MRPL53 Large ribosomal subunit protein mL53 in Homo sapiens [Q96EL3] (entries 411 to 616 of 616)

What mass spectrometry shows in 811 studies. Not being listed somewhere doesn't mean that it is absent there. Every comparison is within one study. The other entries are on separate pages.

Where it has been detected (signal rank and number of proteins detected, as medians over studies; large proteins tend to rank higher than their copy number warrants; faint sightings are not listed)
- KGN cells  rank 2900 of 4600 (2 studies, 2700 to 3000)
- MRC-5 cells  rank 2900 of 4700 (2 studies, 2100 to 3700)
- MUTZ-3 cells  rank 2800 of 4200 (1 study)
- ML-2 cells  rank 3300 of 5800 (1 study)
- Hs 578T cells  rank 3300 of 5800 (1 study)
- fibroblasts (Homo sapiens with Human betaherpesvirus 5)  rank 3600 of 6900 (1 study)
- colon organoids  rank 3700 of 7500 (1 study)
- C-28/I2 cells  rank 2700 of 3800 (1 study)
- CD34+ hematopoietic stem/progenitor cells  rank 3600 of 7000 (1 study)
- medulloblastoma  rank 3800 of 7700 (2 studies, 3500 to 4100)
- anterior lens capsule  rank 3200 of 5500 (1 study)
- fibroblasts (Homo sapiens with human cytomegalovirus)  rank 3500 of 6600 (1 study)
- foreskin fibroblasts  rank 3700 of 7200 (1 study)
- pluripotent stem cell-derived neurons  rank 2800 of 4100 (1 study)
- kidney  rank 2900 of 4400 (2 studies, 1600 to 4200)
- HepAD38 cells  rank 2900 of 4400 (1 study)
- BT-549 cells  rank 3700 of 7000 (3 studies, 1600 to 3900)
- HCCLM3 cells  rank 3400 of 5800 (1 study)
- A549-hACE2 cells  rank 3600 of 6700 (1 study)
- kidney tubules  rank 3100 of 5000 (1 study)
- fibroblasts  rank 3700 of 7000 (4 studies, 1800 to 4800)
- AML blasts  rank 3400 of 5800 (2 studies, 2900 to 3900)
- skull  rank 3200 of 5100 (1 study)
- CD8+ CAR-T cells  rank 3600 of 6400 (1 study)
- lentoid bodies  rank 4200 of 8700 (1 study)
- U1 cells (Homo sapiens with Human immunodeficiency virus 1)  rank 3600 of 6400 (1 study)
- iPSC-derived neural cells  rank 4100 of 8300 (1 study)
- colorectal tumor  rank 3500 of 6100 (3 studies, 2700 to 3700)
- GSC456 glioblastoma stem cells  rank 3800 of 7000 (1 study)
- MCF7 and T47D cells  rank 3900 of 7400 (1 study)
- A549-hACE2 cells (Homo sapiens with Severe acute respiratory syndrome coronavirus 2)  rank 3700 of 6700 (1 study)
- cerebral cortex  rank 3300 of 5500 (1 study)
- intracellular in epithelial cells (Pseudomonas aeruginosa with Homo sapiens)  rank 2900 of 4200 (1 study)
- A-498 cells  rank 3300 of 5300 (2 studies, 2200 to 4400)
- medulloblastoma tumor  rank 4100 of 8300 (1 study)
- HBEC3-KT cells  rank 3100 of 4600 (1 study)
- SNU-423 cells  rank 3700 of 6600 (1 study)
- AGS cells  rank 3400 of 5300 (3 studies, 3300 to 3400)
- dermal lymphatic endothelial cells  rank 3200 of 4600 (1 study)
- MRC-5 cells (Homo sapiens with Simian adenovirus Y25 with Severe acute respiratory syndrome coronavirus 2)  rank 3600 of 5900 (1 study)
- mammary xenograft tumor (Homo sapiens with Mus musculus)  rank 4200 of 8100 (1 study)
- H9 embryonic stem cells  rank 3100 of 4600 (1 study)
- GP2d cells  rank 3700 of 6200 (1 study)
- prefrontal cortex  rank 4300 of 8500 (1 study)
- SK-MEL-239 cells  rank 3200 of 4700 (1 study)
- BJ-5ta cells  rank 3800 of 6400 (1 study)
- A549 cells (Homo sapiens with Simian adenovirus Y25 with Severe acute respiratory syndrome coronavirus 2)  rank 3800 of 6400 (1 study)
- iPSC-derived astrocytes  rank 4000 of 6800 (4 studies, 2000 to 4100)
- iPSC-derived neurons  rank 4000 of 6900 (3 studies, 3500 to 4900)
- lung  rank 4500 of 8800 (3 studies, 2700 to 4700)
- THP-1 cells (Homo sapiens with Semliki Forest virus)  rank 3400 of 4900 (1 study)
- peripheral blood leukemia cells  rank 3700 of 5600 (3 studies, 3300 to 3900)
- HPAC cells  rank 3800 of 6100 (1 study)
- OECM-1 cells  rank 4000 of 6700 (1 study)
- iPSC-derived endothelial cells  rank 4000 of 6700 (1 study)
- ARPE-19 cells  rank 4000 of 6600 (2 studies, 2800 to 5200)
- testis  rank 3700 of 5700 (1 study)
- MEL202 R625G-DEG cells  rank 4400 of 7900 (1 study)
- colon cancer cells  rank 3900 of 6100 (1 study)
- AsPC-1 cells  rank 4100 of 6700 (1 study)
- iPSC-derived midbrain progenitor cells  rank 4100 of 6700 (1 study)
- substantia nigra  rank 3700 of 5200 (1 study)
- NALM-6 cells  rank 4600 of 8100 (1 study)
- HFFF-TERT fibroblasts (Homo sapiens with Human betaherpesvirus 5)  rank 4600 of 7800 (1 study)
- memory T cells  rank 3900 of 5500 (1 study)
- Huh7 cells (Homo sapiens with MERS coronavirus)  rank 4300 of 6900 (1 study)
- retinal pigment epithelium  rank 4400 of 7100 (1 study)
- RCC4 cells  rank 4200 of 6300 (1 study)
- tumor  rank 4200 of 6200 (1 study)
- NCI-H929 cells  rank 4900 of 8500 (1 study)
- JJN-3 cells  rank 4900 of 8400 (1 study)
- articular chondrocytes  rank 4600 of 7200 (1 study)
- synovial membrane  rank 4500 of 7000 (1 study)
- COR-L24 cells  rank 5000 of 8500 (1 study)
- fibroblasts (Homo sapiens with Murine respirovirus)  rank 4700 of 7300 (1 study)
- SKOV3-IP1 cells  rank 4300 of 6300 (1 study)
- TEX cells  rank 4500 of 6800 (1 study)
- breast  rank 4500 of 6600 (2 studies, 4000 to 4900)
- iPSC-derived neuronal cells  rank 4800 of 7600 (1 study)
- iPSC-derived astrocytes (Homo sapiens with JC polyomavirus)  rank 4800 of 7600 (1 study)
- D283 Med cells  rank 5400 of 9600 (1 study)
- OCI-Ly1 cells  rank 5000 of 7900 (1 study)
- head and neck squamous cell carcinoma tumor  rank 5500 of 9200 (1 study)

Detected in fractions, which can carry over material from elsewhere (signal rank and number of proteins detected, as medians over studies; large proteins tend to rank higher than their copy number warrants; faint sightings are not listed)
- HEK293T cells, mitoribosomes  rank 79 of 580 (1 study)
- mammary epithelial cells, ribosomes  rank 160 of 880 (1 study)
- K562 cells, mitochondria  rank 370 of 3100 (1 study)
- HEK293 cells, mitochondria  rank 390 of 3100 (6 studies, 160 to 700)
- K562 cells, mitochondria soluble fraction  rank 370 of 2200 (1 study)
- HEK293T cells, mitochondria  rank 420 of 2800 (3 studies, 200 to 590)
- U2OS cells, mitochondria-enriched membranes  rank 580 of 3900 (1 study)
- HCT116 cells, mitochondria  rank 520 of 2700 (1 study)
- SK-N-AS cells, plasma membrane  rank 670 of 4400 (1 study)
- induced pluripotent stem cells, mitochondria-enriched membranes  rank 730 of 3300 (1 study)
- U2OS cells, microtubule-enriched residue  rank 700 of 2800 (1 study)
- umbilical vein endothelial cells, mitochondria (Homo sapiens with Acinetobacter baumannii)  rank 670 of 2600 (1 study)
- HEK293 cells, nucleoplasm  rank 830 of 3700 (2 studies, 760 to 900)
- MDA-MB-231 cells, membranes  rank 960 of 4300 (1 study)
- HAP1 cells, mitochondria  rank 770 of 2700 (1 study)
- U2OS cells, mitochondrial membranes  rank 890 of 3600 (1 study)
- HEK293F cells, microsomes  rank 1000 of 3500 (1 study)
- IMR-90 cells, insoluble fraction  rank 1700 of 7300 (1 study)
- IMR-90 cells, soluble fraction  rank 1900 of 7100 (1 study)

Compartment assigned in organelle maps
- mitochondrion  U2OS cells, Flp-In 293 cells, MRC-5 cells, fibroblasts, liver, HEK293 cells, SGBS adipocytes, THP-1 cells, iNeurons, iPSC-CMs, A549 cells

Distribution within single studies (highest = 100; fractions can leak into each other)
- autonomic ganglia cancer cell lines 100, bone cancer cell lines 88, prostate cancer cell lines 71, biliary tract cancer cell lines 66, down to pleura cancer cell lines 33
- HT-29 cells 100, induced pluripotent stem cells 65, RKO cells 55
- HL-60 cells 100, PL-21 cells 71, SIG-M5 cells 70, MM6 cells 69, down to Kasumi-1 cells 27
- KYSE-270 cells 100, SU.86.86 cells 95, TT cells 60, COR-L24 cells 28
- SK-N-AS cells 100, HEK293T cells 77, CAL-33 cells 61, Jurkat cells 42
- HLE cells 100, HepG2 cells 86, HuH-1 cells 84, PLC/PRF/5 cells 66, down to Huh7 cells 46
- SW1990 cells 100, PANC-1 cells 94, MIA PaCa-2 cells 88, HPAC cells 70, down to Panc 10.05 cells 34
- HLE cells 100, HepG2 cells 86, HuH-1 cells 84, PLC/PRF/5 cells 65, down to Huh7 cells 46
- fractions of neural stem cells: cytosol 100, whole 98, nucleus 39
- MCF10A cells 100, MDA-MB-231 cells 37, BT-549 cells 32
- fractions of HEK293T cells: whole 100, SEC61b-positive ER membrane vesicles 50, microsomes 33
- fractions of MDA-MB-231 cells: motile vesicles 100, blebbisomes 66, large extracellular vesicles 27, small extracellular vesicles 3

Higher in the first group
- vemurafenib (24 h) vs untreated — human A375 melanoma cells — 1.7-fold (n=3)
- 3D culture vs 2D adherent culture, control shGFP cells — human A673 Ewing sarcoma cells — 1.3-fold (n=3)
- HIV-1 and SARS-CoV-2 co-infection vs mock — primary human brain astrocytes cultured from healthy cortical tissue — 1.4-fold (n=3)
- EBV infection (2 days) vs uninfected — primary B cells isolated from human peripheral blood and cultured — 1.4-fold (n=3)
- EBV infection (4 days) vs uninfected — primary B cells isolated from human peripheral blood and cultured — 1.7-fold (n=3)
- EBV infection (7 days) vs uninfected — primary B cells isolated from human peripheral blood and cultured — 1.8-fold (n=3)
- EBV infection (14 days) vs uninfected — primary B cells isolated from human peripheral blood and cultured — 1.6-fold (n=3)
- EBV infection (28 days) vs uninfected — primary B cells isolated from human peripheral blood and cultured — 1.6-fold (n=3)
- cortical organoids (IDMA medium) vs undifferentiated iPSCs — 10-week cortical organoids differentiated from human induced pluripotent stem cells vs human induced pluripotent stem cells (UCLiOO017-A-1 line) — 2.9-fold (n=3)
- cortical organoids (BrainPhys medium) vs undifferentiated iPSCs — 10-week cortical organoids differentiated from human induced pluripotent stem cells vs human induced pluripotent stem cells (UCLiOO017-A-1 line) — 5.4-fold (n=3)
- rosiglitazone vs solvent control — adipocytes differentiated in culture from stromal vascular fraction cells of human subcutaneous adipose tissue — 1.5-fold (n=7)
- doxycycline-induced EWSR1-FLI1 knockdown vs untreated — human EW-7 Ewing sarcoma cells with doxycycline-inducible EWSR1-FLI1 shRNA — 1.5-fold (n=3)
- replicative senescent vs proliferative — NP-40-insoluble fraction of human IMR90 lung fibroblasts — 1.7-fold (n=4)
- Inflachromene (5 days) vs untreated — proliferative early-passage human IMR90 lung fibroblasts — 2.1-fold (n=3)
- FAM134A/B/C triple knockout vs wild type — day-12 induced neurons derived from human H9 embryonic stem cells — 1.3-fold (n=3)
- FAM134A/B/C, TEX264 and CCPG1 quintuple knockout vs wild type — day-12 induced neurons derived from human H9 embryonic stem cells — 1.6-fold (n=3)
- CCPG1 loss added to FAM134A/B/C and TEX264 quadruple knockout (quintuple vs quadruple knockout) — day-12 induced neurons derived from human H9 embryonic stem cells — 1.4-fold (n=3)
- day 60 vs day 5 of maturation, cTnC D65A mutant — human iPSC-derived cardiomyocytes — 3.8-fold (n=3)
- day 7 of differentiation vs day 0 iPSCs — human Ff-I01 iPSCs differentiated into hepatocyte-like cells in 2D culture — 1.4-fold (n=3)
- day 13 of differentiation vs day 0 iPSCs — human Ff-I01 iPSCs differentiated into hepatocyte-like cells in 2D culture — 1.5-fold (n=3)
- day 17 of differentiation vs day 0 iPSCs — human Ff-I01 iPSCs differentiated into hepatocyte-like cells in 2D culture — 2.5-fold (n=2)
- day 21 of differentiation vs day 0 iPSCs — human Ff-I01 iPSCs differentiated into hepatocyte-like cells in 2D culture — 1.6-fold (n=3)
- hepatocellular carcinoma tumor vs adjacent non-tumor tissue — liver tissue from patients with hepatocellular carcinoma — 2.4-fold (n=124)
- bicalutamide-resistant vs parental — human LNCaP prostate cancer cells grown in 2D culture — quantified only in Bicalutamide-resistant 2D (n=3)
- apalutamide-resistant vs parental — human LNCaP prostate cancer cells grown in 2D culture — quantified only in Apalutamide-resistant 2D (n=3)
- E14 (1 µM, 18 h) vs DMSO — human MM.1S multiple myeloma cells — 1.6-fold (n=4)
- radioresistant OE33R vs parental radiosensitive OE33P — human OE33 oesophageal adenocarcinoma cells — 1.5-fold (n=4)
- day 59 duct-like organoids vs day 13 pancreatic progenitors — pancreatic cells differentiated in vitro from human embryonic stem cell line HUES8 — 1.4-fold (n=3)
- rosiglitazone vs DMSO (8 days) — in vitro differentiated human SGBS adipocytes — 1.8-fold (n=3)
- differentiation for 10 days vs undifferentiated, wild type — human SH-SY5Y neuroblastoma cells — 1.7-fold (n=3)
- Semliki Forest virus infection vs mock — human THP-1 cells — 1.7-fold (n=4)

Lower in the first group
- PeS-9 (4 µM, 48 h) vs DMSO vehicle — human 22Rv1 prostate cancer cells — 2-fold (n=3)
- TGS1 knockdown vs control shRNA — human acute myeloid leukaemia cells — 1.7-fold (n=3)
- LPS (24 h) vs untreated — differentiated polarized monolayers of human ARPE-19 cells — 1.5-fold (n=3)
- BT-549 triple-negative breast cancer cells vs non-tumorigenic MCF-10A cells — human BT-549 breast cancer cells vs human MCF-10A breast epithelial cells — 3.1-fold (n=9)
- IMT1 (96 h) vs untreated — cultured human cancer cells — 1.4-fold (n=5)
- day 25 vs day 0 of differentiation — human cerebral organoids derived from stem cells — 1.5-fold (n=4)
- day 43 vs day 0 of differentiation — human cerebral organoids derived from stem cells — 1.7-fold (n=4)
- day 70 vs day 0 of differentiation — human cerebral organoids derived from stem cells — 2.4-fold (n=4)
- day 120 vs day 0 of differentiation — human cerebral organoids derived from stem cells — 2.6-fold (n=4)
- 1% O2 vs 20% O2 for 7 days — primary human coronary artery endothelial cells cultured for 7 days — 1.5-fold (n=5)
- 40 µM berberine vs DMSO control — human DLD-1 colon cancer cells — 2.3-fold (n=3, technical repeats)
- GC7 vs untreated — human DU145 prostate cancer cells — 2-fold (n=3)
- cerebral amyloid angiopathy vs non-demented controls (Braak 0-3) — frontal cortex tissue homogenates from human donors — 1.6-fold (n=5)
- COX6B1 knockout vs wild type — human HEK293 cells — 1.9-fold (n=3)
- ATP5F1B knockout vs wild type — human HEK293 cells — 1.6-fold (n=3)
- 50 µM mitragynine (24 h) vs DMSO vehicle — human HT-29 colorectal adenocarcinoma cells — 2.8-fold (n=5)
- ionizing radiation-induced senescence vs proliferating cells — human hTERT RPE-1 retinal pigment epithelial cells — 1.5-fold (n=4)
- pro-fibrotic conditions (no bFGF, higher seeding density) vs control (bFGF) — decellularized extracellular matrix deposited by iPSC-derived cardiac fibroblasts — 2.3-fold (n=3)
- iPSC-derived endothelial cells (day 21) vs undifferentiated iPSCs — human iPSC-derived endothelial cells vs human induced pluripotent stem cells — 2.2-fold (n=3)
- MYLIP knockdown vs non-targeting control — lysosomes isolated by Lyso-IP from human K562 CRISPRi cells (total lysosomal extract) — 1.3-fold (n=3)
- lymphocyte-rich hepatocellular carcinoma vs adjacent normal tissue — formalin-fixed paraffin-embedded liver tissue from patients with hepatocellular carcinoma — 1.6-fold (n=13)
- GC7 vs untreated — human LNCaP prostate cancer cells — 2.3-fold (n=3)
- long-term estrogen-deprived (LTED) cells in their own estrogen-free medium vs parental cells in normal medium — human MCF7 breast cancer cells — 1.5-fold (n=3)
- long-term estrogen deprivation vs parental regular medium — human MCF7 breast cancer cells — 1.6-fold (n=3)
- TR-57 (150 nM, 48 h) vs DMSO vehicle — human MDA-MB-231 triple-negative breast cancer cells — 4.4-fold (n=11)
- MDA-MB-231 triple-negative breast cancer cells vs non-tumorigenic MCF-10A cells — human MDA-MB-231 breast cancer cells vs human MCF-10A breast epithelial cells — 2.7-fold (n=9)
- 100 nM crenolanib vs DMSO control — human MOLM-14 acute myeloid leukemia cells — 1.4-fold (n=3)
- BCL2 inhibitor (72 h) vs DMSO — human high-grade serous ovarian cancer cells — 1.9-fold (n=3)
- STAU1 knockdown vs control — human RD embryonal rhabdomyosarcoma cells — 1.7-fold (n=3)
- palbociclib alone (enlarged) vs palbociclib plus Torin1 for 6 days — human RPE1 cells arrested in G1 with palbociclib — 1.4-fold (n=3)
- 10 µM TBBPA vs DMSO (8 days) — in vitro differentiated human SGBS adipocytes — 3.2-fold (n=4)
- differentiated vs undifferentiated, wild type — human SH-SY5Y neuroblastoma cells — 1.6-fold (n=3)
- FT671 vs DMSO, undifferentiated — human SH-SY5Y neuroblastoma cells — 2.2-fold (n=3)
- 2 days after wounding vs 1 day after wounding — full-thickness skin biopsies from leg wounds of healthy older adults — 2.2-fold (n=14)
- 7 days after wounding vs 1 day after wounding — full-thickness skin biopsies from leg wounds of healthy older adults — 1.9-fold (n=14)
- temozolomide for 6 days vs untreated — human U251 glioblastoma cells under continuous temozolomide treatment — 1.5-fold (n=5)

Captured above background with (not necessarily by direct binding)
- hnRNP U immunoprecipitation vs control IgG — immunoprecipitates from cytoplasmic extracts of human HCT116 cells — quantified only in hnRNP U IP (n=4)
- anti-p62 immunoprecipitation vs IgG control, parental cells with DMSO — immunoprecipitates from human HCT116 colon carcinoma cells — quantified only in WT p62 DMSO (n=4)
- anti-p62 immunoprecipitation vs IgG control, parental cells with bafilomycin A1 — immunoprecipitates from human HCT116 colon carcinoma cells — quantified only in WT p62 BafA1 (n=4)
- anti-p62 immunoprecipitation vs IgG control, tetrasomy 5 cells with bafilomycin A1 — immunoprecipitates from human HCT116 colon carcinoma cells — quantified only in 5/4 p62 BafA1 (n=4)
- COX4-FLAG pull-down vs untagged control — anti-FLAG pull-downs from human HEK293 cells — 2-fold (n=3)
- NDUFAB1-FLAG pull-down vs wild-type control pull-down — anti-FLAG pull-downs from human HEK293T cells — 4-fold (n=3)
- GTPBP5::FLAG pull-down vs control HEK293T FLAG pull-down — anti-FLAG pull-downs from mitochondria of human HEK293T Flp-In T-REx cells — 45-fold (n=2)
- H1.2 pull-down vs empty beads — Strep-Tactin pull-downs from human HEK293T cell lysate — 53-fold (n=3)
- H1.2 pull-down vs beads only — Strep-tag pull-downs from human HEK293T cell lysate with recombinant H1.2 bait vs Strep-tag pull-downs from human HEK293T cell lysate with no bait protein — 110-fold (n=3)
- GFP-TRIB2 pull-down vs GFP alone — anti-GFP pull-downs from human HEK293T cells transiently expressing GFP-fusion proteins — 8.3-fold (n=3)
- Flag-YTHDC1 pull-down vs empty vector pull-down — anti-FLAG pull-downs from human HEK293T cells — 9.2-fold (n=3)
- AFG3L2-His pull-down vs cells without His-tagged bait — anti-His pull-downs from human HEK293T Flp-In T-REx cells after DSP cross-linking and digitonin lysis — 2.5-fold (n=4)
- HA-tagged IGF2BP2 pull-down vs empty-vector control pull-down, Zika virus-infected — anti-HA pull-downs from human Huh7.5 hepatoma cells — quantified only in IGF2BP2 ZIKV (n=5)
- probe BG137 pull-down vs control beads — streptavidin bead pull-downs from lysate of human INA-6 myeloma cells — quantified only in probe BG137 (n=3)

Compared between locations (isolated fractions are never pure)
- primary adipocytes vs stromal vascular fraction — Homo sapiens — 1.7-fold higher (n=7)
- membrane/organelle fraction vs cytosol, resting cells — Homo sapiens CD4+ T cells — 3.7-fold higher (n=3)
- microsomes vs cell lysate — human HEK293T cells expressing cleavable epitope-tagged SEC61b — 3.4-fold lower (n=3)
- HepG2 cells vs PH5CH hepatocytes — Homo sapiens — 1.8-fold higher (n=3)
- HT-29 cells vs iPSCs — Homo sapiens — 1.6-fold higher (n=3)
- neurites vs somata, wild-type ZNF804A — Homo sapiens iPSC-derived cortical neurons — 3.2-fold lower (n=5)
- MoVes vs small EVs — extracellular vesicles from human MDA-MB-231 breast cancer cells — 35-fold higher (n=3)
- nucleus vs whole cell input — human neural stem cells — 2.5-fold lower (n=4)
- nucleus vs cytosol — human neural stem cells — 2.5-fold lower (n=4)
- skull vs pelvis — Homo sapiens — 1.5-fold lower (n=15)